== Human plasma lipids 2 hours after a borage oil meal compared with fasting ==

Healthy adults ate a test meal containing borage oil, which is rich in gamma-linolenic acid (GLA, 18:3n-6). Plasma was drawn before the meal and 2 h later, and lipids were measured by reversed-phase LC-MS in positive ion mode with class-specific internal standards.

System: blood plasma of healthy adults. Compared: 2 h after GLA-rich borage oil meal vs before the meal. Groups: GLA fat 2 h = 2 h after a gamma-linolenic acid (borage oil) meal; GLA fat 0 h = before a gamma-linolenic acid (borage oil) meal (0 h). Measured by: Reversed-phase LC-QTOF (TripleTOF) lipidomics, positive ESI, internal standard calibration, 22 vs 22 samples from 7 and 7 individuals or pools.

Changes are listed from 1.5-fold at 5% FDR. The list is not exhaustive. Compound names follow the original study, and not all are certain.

Of 268 compounds tested, 57 were higher and none lower in “GLA fat 2 h” than in “GLA fat 0 h”.

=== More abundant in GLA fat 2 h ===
• TG 54:9: 930x
• TG 48:5: 300x
• TG 42:2: 250x
• TG 48:6: 230x
• TG 42:3: 200x
• TG 54:8: 150x
• TG 60:4: 91x
• TG 46:5: 62x
• TG 46:4: 49x
• TG 58:3: 48x
• TG 58:4: 43x
• TG 42:1: 43x
• TG 46:3: 43x
• TG 44:2: 42x
• TG 48:4: 39x
• TG 50:6: 37x
• TG 60:5: 34x
• TG 62:4: 32x
• DG 36:6: 31x
• TG 64:3: 30x
• TG 40:1: 30x
• TG 60:3: 29x
• TG 64:4: 25x
• TG 62:3: 24x
• TG 58:5: 20x
• TG 46:2: 18x
• DG 36:5: 17x
• TG 58:2: 16x
• TG 54:7: 16x
• TG 60:6: 15x
• TG 52:6: 14x
• TG 56:10: 14x
• TG 44:1: 12x
• TG 56:2: 10x
• TG 50:5: 9.6x
• TG 62:2: 9.5x
• TG 48:3: 9.1x
• TG 60:2: 8.8x
• TG 56:9: 7.4x
• TG 46:1: 7x
• TG 56:1: 6.8x
• TG 40:0: 6.7x
• TG 56:3: 6.6x
• TG 44:0: 6.6x
• TG 42:0: 6.4x
• TG 59:3: 6.3x
• TG 52:5: 5.7x
• TG 56:4: 5.3x
• TG 58:1: 4.8x
• TG 54:6: 4.7x
• TG 59:2: 4.7x
• TG 57:2: 3.7x
• TG 60:1: 3.4x
• TG 54:1: 3x
• TG 58:6: 3x
• LPC 18:3: 2.3x
• LPE 18:2: 1.9x

Among the triacylglycerols that rise, highly unsaturated species such as TG 54:9, TG 54:8 and TG 48:6 fit 18:3-rich fat from the oil, and short-chain species such as TG 42:2, TG 42:3 and TG 44:2 also increase. LPE 18:2 shows a modest rise. The 22 samples per group are repeat test days from 7 individuals, not 22 separate people.